## Arabidopsis thaliana Solanesyl diphosphate synthase 3, chloroplastic/mitochondrial (SPS3)

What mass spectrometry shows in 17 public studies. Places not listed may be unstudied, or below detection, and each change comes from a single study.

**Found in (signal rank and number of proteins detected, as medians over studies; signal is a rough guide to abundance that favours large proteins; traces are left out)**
* seedling  #2300 of 6100 (5 studies, 900 to 4700)
* root  #2500 of 6600 (5 studies, 2000 to 3500)
* shoot  #2800 of 5300 (2 studies, 2400 to 3300)
* seed  #3500 of 7800 (1 study)
* whole plant  #4100 of 7700 (2 studies, 2600 to 5600)

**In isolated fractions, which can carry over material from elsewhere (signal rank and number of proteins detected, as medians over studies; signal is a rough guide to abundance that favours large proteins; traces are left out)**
* cell suspension culture, soluble fraction  #1700 of 6000 (1 study)

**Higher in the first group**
* imbibed (48 h) vs freshly harvested seeds, polysomal fraction — seeds of Arabidopsis thaliana accession Col-0 — 3.7-fold (n=3)
* nitrogen starvation vs control with nitrogen — Arabidopsis thaliana Col-0 plants — 1.6-fold (n=4)
* carbon starvation vs control with carbon, in atg5 knockout — Arabidopsis thaliana plants — 1.5-fold (n=4)

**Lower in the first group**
* Cvi-0 vs Col-0, imbibed seeds, monosomal fraction — seeds of Arabidopsis thaliana accession Cvi-0 vs seeds of Arabidopsis thaliana accession Col-0 — 3.2-fold (n=3)

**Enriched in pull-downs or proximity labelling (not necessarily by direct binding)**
* IMTACT affinity-purified vs crude mitochondrial fraction, flower buds — mitochondria from flower buds of Arabidopsis thaliana expressing the IMTACT construct — 2.1-fold (n=4)
* CASP1-TurboID vs cytosolic TurboID — streptavidin pull-downs from roots of Arabidopsis thaliana seedlings fed biotin — quantified only in CASP1-TurboID (n=3)
* CASP1-TurboID vs plasma membrane TurboID (SYP122) — streptavidin pull-downs from roots of Arabidopsis thaliana seedlings fed biotin — quantified only in CASP1-TurboID (n=3)
* mRACE pull-down of MTF-labelled mitochondria vs wild-type negative control, root cultures — mRACE affinity purifications from Arabidopsis thaliana root cultures — 2.3-fold (n=3)